# A8K8U3 (Calcium-transporting ATPase) in Homo sapiens

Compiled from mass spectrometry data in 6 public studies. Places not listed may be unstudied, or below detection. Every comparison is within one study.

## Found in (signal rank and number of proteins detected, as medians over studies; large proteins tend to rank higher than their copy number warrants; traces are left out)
  meninges [no. 610 of 2400 (1 study)]
  organotypic epidermis [no. 1000 of 6700 (1 study)]
  interventricular septum [no. 2300 of 5400 (1 study)]
  A549 cells [no. 4600 of 8200 (1 study)]
  U-87 MG cells [no. 4600 of 7400 (1 study)]
  HepG2 cells [no. 5200 of 7800 (1 study)]
  GAMG cells [no. 5100 of 7400 (1 study)]
  MCF7 cells [no. 6000 of 8900 (1 study)]

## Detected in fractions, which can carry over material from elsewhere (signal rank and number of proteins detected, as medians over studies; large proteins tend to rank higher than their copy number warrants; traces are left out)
  A549 cells, early endosomes (Homo sapiens with Influenza A virus) [no. 1300 of 7400 (1 study)]
  A549 cells, late endosomes (Homo sapiens with Influenza A virus) [no. 1500 of 7200 (1 study)]